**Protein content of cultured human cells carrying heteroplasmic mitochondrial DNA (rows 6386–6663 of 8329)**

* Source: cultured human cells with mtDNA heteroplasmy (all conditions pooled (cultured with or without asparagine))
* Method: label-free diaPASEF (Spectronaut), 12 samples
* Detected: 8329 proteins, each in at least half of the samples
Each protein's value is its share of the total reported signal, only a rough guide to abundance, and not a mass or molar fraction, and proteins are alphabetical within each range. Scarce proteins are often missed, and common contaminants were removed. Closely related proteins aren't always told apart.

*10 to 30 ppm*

| gene | protein name |
| --- | --- |
| ABHD13 | Protein ABHD13 |
| ADIPOR1 | Adiponectin receptor protein 1 |
| ALG13 | UDP-N-acetylglucosamine transferase subunit ALG13 |
| ARHGAP39 | Rho GTPase-activating protein 39 |
| ATG13 | Autophagy-related protein 13 |
| C3orf38 | Uncharacterized protein C3orf38 |
| CD320 | CD320 antigen |
| CEP250 | Centrosome-associated protein CEP250 |
| CHKB | Choline/ethanolamine kinase |
| CIAO2A | Cytosolic iron-sulfur assembly component 2A |
| CNST | Consortin |
| CSTF2T | Cleavage stimulation factor subunit 2 tau variant |
| DMPK | Myotonin-protein kinase |
| DYNC1I1 | Cytoplasmic dynein 1 intermediate chain 1 |
| FABP5 | Fatty acid-binding protein 5 |
| FBXL12 | F-box/LRR-repeat protein 12 |
| FKRP | Ribitol 5-phosphate transferase FKRP |
| GADD45B | Growth arrest and DNA damage-inducible protein GADD45 beta |
| GALNT13 | Polypeptide N-acetylgalactosaminyltransferase 13 |
| GDPD5 | Glycerophosphodiester phosphodiesterase domain-containing protein 5 |
| GID4 | Glucose-induced degradation protein 4 homolog |
| GINM1 | Glycoprotein integral membrane protein 1 |
| GMEB1 | Glucocorticoid modulatory element-binding protein 1 |
| GNPTAB | N-acetylglucosamine-1-phosphotransferase subunits alpha/beta |
| HCFC2 | Host cell factor 2 |
| HELLS | Lymphoid-specific helicase |
| IFT172 | Intraflagellar transport protein 172 homolog |
| IPO13 | Importin-13 |
| IQCA1 | Dynein regulatory complex protein 11 |
| ITGB8 | Integrin beta-8 |
| KIF18B | Kinesin-like protein KIF18B |
| KLHDC4 | Kelch domain-containing protein 4 |
| KLHL7 | Kelch-like protein 7 |
| LY75/CD302 | Lymphocyte antigen 75 |
| MAZ | Myc-associated zinc finger protein |
| MEX3C | RNA-binding E3 ubiquitin-protein ligase MEX3C |
| MGA | MAX gene-associated protein |
| MICALL2 | MICAL-like protein 2 |
| MSL3 | MSL complex subunit 3 |
| MYO9A | Unconventional myosin-IXa |
| NOG | Noggin |
| NSMAF | Protein FAN |
| PACC1 | Proton-activated chloride channel |
| PCDHGC3 | Protocadherin gamma-C3 |
| PCNX3 | Pecanex-like protein 3 |
| PHF11 | PHD finger protein 11 |
| PHYH | Phytanoyl-CoA dioxygenase, peroxisomal |
| PINX1 | PIN2/TERF1-interacting telomerase inhibitor 1 |
| PLEKHN1 | Pleckstrin homology domain-containing family N member 1 |
| PPP6R2 | Serine/threonine-protein phosphatase 6 regulatory subunit 2 |
| PSMD10 | 26S proteasome non-ATPase regulatory subunit 10 |
| Q96GD7 | CSDA protein |
| RGL2 | Ral guanine nucleotide dissociation stimulator-like 2 |
| RHOBTB3 | Rho-related BTB domain-containing protein 3 |
| RSBN1L | Lysine-specific demethylase RSBN1L |
| RTN4RL2 | Reticulon-4 receptor-like 2 |
| SBF1 | Myotubularin-related protein 5 |
| SLC25A33 | Solute carrier family 25 member 33 |
| SP110 | Sp110 nuclear body protein |
| SPIRE1 | Protein spire homolog 1 |
| STK11 | Serine/threonine-protein kinase STK11 |
| SUZ12 | Polycomb protein SUZ12 |
| TAF1 | Transcription initiation factor TFIID subunit 1 |
| TAF1C | TATA box-binding protein-associated factor RNA polymerase I subunit C |
| TBC1D24 | TBC1 domain family member 24 |
| TCEAL1 | Transcription elongation factor A protein-like 1 |
| TMEM219 | Insulin-like growth factor-binding protein 3 receptor |
| TOP3B | DNA topoisomerase 3-beta-1 |
| TPST1 | Protein-tyrosine sulfotransferase 1 |
| TRMT2B | tRNA (uracil-5-)-methyltransferase homolog B |
| TYSND1 | Peroxisomal leader peptide-processing protease |
| UPRT | Uracil phosphoribosyltransferase homolog |
| USF1 | Upstream stimulatory factor 1 |
| USP3 | Ubiquitin carboxyl-terminal hydrolase 3 |
| YAF2 | YY1-associated factor 2 |
| ZFTRAF1 | Zinc finger TRAF-type-containing protein 1 |
| ZNF865 | Zinc finger protein 865 |
| ZWINT | ZW10 interactor, isoform CRA_b |
| ZZZ3 | ZZ-type zinc finger-containing protein 3 |

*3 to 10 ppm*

| gene name | description |
| --- | --- |
| A0A024R8Q0 | Septin 9, isoform CRA_b |
| ABCC5 | ATP-binding cassette sub-family C member 5 |
| ABHD17C | Alpha/beta hydrolase domain-containing protein 17C |
| ACBD4 | Acyl-CoA-binding domain-containing protein 4 |
| ACTR8 | Actin-related protein 8 |
| ADCY7 | Adenylate cyclase type 7 |
| ALG10/ALG10B | Dol-P-Glc:Glc(2)Man(9)GlcNAc(2)-PP-Dol alpha-1,2-glucosyltransferase |
| ALPK2 | Alpha-protein kinase 2 |
| ANKMY2 | Ankyrin repeat and MYND domain-containing protein 2 |
| ANKS1A | Ankyrin repeat and SAM domain-containing protein 1A |
| AP1AR | AP-1 complex-associated regulatory protein |
| ARAF | Serine/threonine-protein kinase A-Raf |
| ARFIP2 | Arfaptin-2 |
| ARHGEF18 | Rho guanine nucleotide exchange factor 18 |
| ARL4C | ADP-ribosylation factor-like protein 4C |
| ASPHD2 | Aspartate beta-hydroxylase domain-containing protein 2 |
| B3KWJ4 | cDNA FLJ43156 fis, clone DFNES2011239, highly similar to Protein FAM57A |
| B4E0X2 | non-specific serine/threonine protein kinase |
| B4E2K2 | cDNA FLJ55665, highly similar to A-kinase anchor protein 2 |
| B7Z4X6 | cDNA FLJ51012, highly similar to Plasminogen activator inhibitor 1 |
| B7Z5V6 | cDNA FLJ57046, highly similar to Lysosomal alpha-glucosidase |
| BCOR | BCL-6 corepressor |
| BCORL1 | BCL-6 corepressor-like protein 1 |
| BICD1 | Protein bicaudal D homolog 1 |
| BICRA | BRD4-interacting chromatin-remodeling complex-associated protein |
| BIRC5 | Baculoviral IAP repeat-containing protein 5 |
| BLOC1S5 | Biogenesis of lysosome-related organelles complex 1 subunit 5 |
| BRIP1 | Fanconi anemia group J protein |
| C1orf50 | Uncharacterized protein C1orf50 |
| C2CD3 | C2 domain-containing protein 3 |
| CAMK4 | Calcium/calmodulin-dependent protein kinase type IV |
| CASKIN2 | Caskin-2 |
| CCDC28B | Coiled-coil domain-containing protein 28B |
| CCNC | Cyclin-C |
| CCNDBP1 | Cyclin-D1-binding protein 1 |
| CDKN2B | Cyclin-dependent kinase 4 inhibitor B |
| CELSR2 | Cadherin EGF LAG seven-pass G-type receptor 2 |
| CENATAC | Centrosomal AT-AC splicing factor |
| CENPT | Centromere protein T |
| CEP128 | Centrosomal protein of 128 kDa |
| CEP135 | Centrosomal protein of 135 kDa |
| CEP192 | Centrosomal protein of 192 kDa |
| CEP68 | Centrosomal protein of 68 kDa |
| CFAP410 | Cilia- and flagella-associated protein 410 |
| CHCHD6 | MICOS complex subunit MIC25 |
| CHD6 | Chromodomain-helicase-DNA-binding protein 6 |
| CPE | Carboxypeptidase E |
| CTF1 | Cardiotrophin-1 |
| CTNNBIP1 | Beta-catenin-interacting protein 1 |
| DAB2IP | Disabled homolog 2-interacting protein |
| DAXX | Death domain-associated protein 6 |
| DDX43 | Probable ATP-dependent RNA helicase DDX43 |
| DDX60 | Probable ATP-dependent RNA helicase DDX60 |
| DGCR2 | Integral membrane protein DGCR2/IDD |
| DIPK1A | Divergent protein kinase domain 1A |
| DIS3L2 | DIS3-like exonuclease 2 |
| DKFZp686D12108 | Nidogen-2 |
| DLG3 | Disks large homolog 3 |
| DNAH17 | Dynein axonemal heavy chain 17 |
| DPF3 | Zinc finger protein DPF3 |
| DPH6 | Diphthine--ammonia ligase |
| DROSHA | Ribonuclease 3 |
| DYRK1B | Dual specificity tyrosine-phosphorylation-regulated kinase 1B |
| ELP6 | Elongator complex protein 6 |
| ENTPD6 | Ectonucleoside triphosphate diphosphohydrolase 6 |
| ERG28 | Ergosterol biosynthetic protein 28 homolog |
| F5H6I7 | cDNA FLJ58636, moderately similar to Atlastin |
| FAM98C | Protein FAM98C |
| FANCL | FA complementation group L |
| FBLL1 | RNA 2'-O-methyltransferase FBLL1 |
| FBXO44 | F-box only protein 44 |
| FBXO45 | F-box/SPRY domain-containing protein 1 |
| FBXW4 | F-box and WD repeat domain containing 4 |
| FOXJ2 | Forkhead box protein J2 |
| FTL | Ferritin light chain |
| GALNT4 | Polypeptide N-acetylgalactosaminyltransferase 4 |
| GAMT | Guanidinoacetate N-methyltransferase |
| GARRE1 | Granule associated Rac and RHOG effector protein 1 |
| GCS1 | Mannosyl-oligosaccharide glucosidase |
| GPN3 | GPN-loop GTPase 3 |
| GPR155 | Lysosomal cholesterol signaling protein |
| GRB10 | Growth factor receptor-bound protein 10 |
| GSTT2/GSTT2B | Glutathione S-transferase theta-2 |
| GUCY1B1 | Guanylate cyclase soluble subunit beta-1 |
| HMGXB3 | HMG domain-containing protein 3 |
| HUS1 | Checkpoint protein HUS1 |
| IFI30 | Gamma-interferon-inducible lysosomal thiol reductase |
| IFT74 | Intraflagellar transport protein 74 homolog |
| IRF2 | Interferon regulatory factor 2 |
| KAT2A | Histone acetyltransferase KAT2A |
| KATNA1 | Katanin p60 ATPase-containing subunit A1 |
| LIX1L | LIX1-like protein |
| LMBRD2 | G-protein coupled receptor-associated protein LMBRD2 |
| MED20 | Mediator of RNA polymerase II transcription subunit 20 |
| MED28 | Mediator of RNA polymerase II transcription subunit 28 |
| MFSD4B | Sodium-dependent glucose transporter 1 |
| MIEF1 | Mitochondrial dynamics protein MIEF1 |
| MIOS | GATOR2 complex protein MIOS |
| MLH3 | DNA mismatch repair protein Mlh3 |
| MOCS3 | Adenylyltransferase and sulfurtransferase MOCS3 |
| MPC1 | Mitochondrial pyruvate carrier 1 |
| MRM2 | rRNA methyltransferase 2, mitochondrial |
| MSANTD2 | Myb/SANT-like DNA-binding domain-containing protein 2 |
| MTMR12 | Myotubularin-related protein 12 |
| MVK | Mevalonate kinase |
| MYO10 | Unconventional myosin-X |
| NARF | Nuclear prelamin A recognition factor |
| NCOA3 | Nuclear receptor coactivator 3 |
| NID1 | Nidogen-1 |
| NLGN1 | Neuroligin-1 |
| NSRP1 | Nuclear speckle splicing regulatory protein 1 |
| NUAK1 | NUAK family SNF1-like kinase 1 |
| ORAI3 | Protein orai-3 |
| P2RY2 | P2Y purinoceptor 2 |
| PAGR1 | PAXIP1-associated glutamate-rich protein 1 |
| PATZ1 | POZ-, AT hook-, and zinc finger-containing protein 1 |
| PCGF5 | Polycomb group RING finger protein 5 |
| PDCL | Phosducin-like protein |
| PGPEP1 | Pyroglutamyl-peptidase 1 |
| PHF8 | Histone lysine demethylase PHF8 |
| PHYHD1 | Phytanoyl-CoA dioxygenase domain-containing protein 1 |
| PIKFYVE | 1-phosphatidylinositol 3-phosphate 5-kinase |
| PM20D2 | Xaa-Arg dipeptidase |
| PREPL | Prolyl endopeptidase-like |
| PRKCZ | Protein kinase C zeta type |
| PRPF18 | Pre-mRNA-splicing factor 18 |
| PRR12 | Proline-rich protein 12 |
| PSMG3 | Proteasome assembly chaperone 3 |
| PTGR2 | Prostaglandin reductase 2 |
| PUSL1 | tRNA pseudouridine synthase-like 1 |
| PXYLP1 | 2-phosphoxylose phosphatase 1 |
| PYURF | Protein preY, mitochondrial |
| RAB11FIP2 | Rab11 family-interacting protein 2 |
| RAD18 | RING-type E3 ubiquitin transferase |
| RASA2 | Ras GTPase-activating protein 2 |
| RASSF8 | Ras association domain-containing protein 8 |
| REC8 | Meiotic recombination protein REC8 homolog |
| RGS3 | Regulator of G-protein signaling 3 |
| RHPN2 | Rhophilin-2 |
| RIGI | Antiviral innate immune response receptor RIG-I |
| RNF31 | E3 ubiquitin-protein ligase RNF31 |
| RPE | Ribulose-phosphate 3-epimerase |
| RPL39/RPL39P5 | Large ribosomal subunit protein eL39 |
| RTTN | Rotatin |
| RUBCN | Run domain Beclin-1-interacting and cysteine-rich domain-containing protein |
| S100PBP | S100P-binding protein |
| SAMD8 | Sterile alpha motif domain containing 8 |
| SAYSD1 | SAYSvFN domain-containing protein 1 |
| SCAPER | S phase cyclin A-associated protein in the endoplasmic reticulum |
| SCYL3 | Protein-associating with the carboxyl-terminal domain of ezrin |
| SESN2 | Sestrin-2 |
| SETD9 | SET domain-containing protein 9 |
| SGMS2 | Phosphatidylcholine:ceramide cholinephosphotransferase 2 |
| SLC11A2 | Natural resistance-associated macrophage protein 2 |
| SLC12A8 | Solute carrier family 12 member 8 |
| SLC35B1 | Solute carrier family 35 member B1 |
| SMPD2 | Sphingomyelin phosphodiesterase 2 |
| SMYD5 | Protein-lysine N-trimethyltransferase SMYD5 |
| SNX15 | Sorting nexin-15 |
| SPG11 | Spatacsin |
| SPOP | Speckle-type POZ protein |
| SRA1 | Steroid receptor RNA activator 1 |
| SSBP2 | Single-stranded DNA-binding protein 2 |
| STK35 | Serine/threonine-protein kinase 35 |
| TAF1A | TATA box-binding protein-associated factor RNA polymerase I subunit A |
| TAF8 | Transcription initiation factor TFIID subunit 8 |
| TAF9B | Transcription initiation factor TFIID subunit 9B |
| TBC1D22A | TBC1 domain family member 22A |
| TCAF2 | TRPM8 channel-associated factor 2 |
| TCEAL3 | Transcription elongation factor A protein-like 3 |
| TCEANC2 | Transcription elongation factor A N-terminal and central domain-containing protein 2 |
| TEP1 | Telomerase protein component 1 |
| TMEM102 | Transmembrane protein 102 |
| TMEM35B | Transmembrane protein 35B |
| TNFRSF12A | Tumor necrosis factor receptor superfamily member 12A |
| TRAF6 | TNF receptor-associated factor 6 |
| TRERF1 | Transcriptional-regulating factor 1 |
| TRIM47 | E3 ubiquitin-protein ligase TRIM47 |
| TRPM4 | Transient receptor potential cation channel subfamily M member 4 |
| TSC1 | Hamartin |
| TSC22D1 | TSC22 domain family protein 1 |
| TTC4 | Tetratricopeptide repeat protein 4 |
| TTF1 | Transcription termination factor 1 |
| TUT7 | Terminal uridylyltransferase 7 |
| UBE2L6 | Ubiquitin/ISG15-conjugating enzyme E2 L6 |
| UNC119 | Protein unc-119 homolog A |
| URGCP | Up-regulator of cell proliferation |
| VEGFA | Vascular endothelial growth factor A, long form |
| WDR45 | WD repeat domain phosphoinositide-interacting protein 4 |
| WDR54 | WD repeat-containing protein 54 |
| WRN | Bifunctional 3'-5' exonuclease/ATP-dependent helicase WRN |
| ZCCHC4 | rRNA N(6)-adenosine-methyltransferase ZCCHC4 |
| ZFAND3 | AN1-type zinc finger protein 3 |
| ZMAT5 | Zinc finger matrin-type protein 5 |
| ZMIZ1 | Zinc finger MIZ domain-containing protein 1 |
| ZNF189 | Zinc finger protein 189 |
| ZNF324 | Zinc finger protein 324A |
| ZNHIT2 | Zinc finger HIT domain-containing protein 2 |
| ZSWIM8 | Zinc finger SWIM domain-containing protein 8 |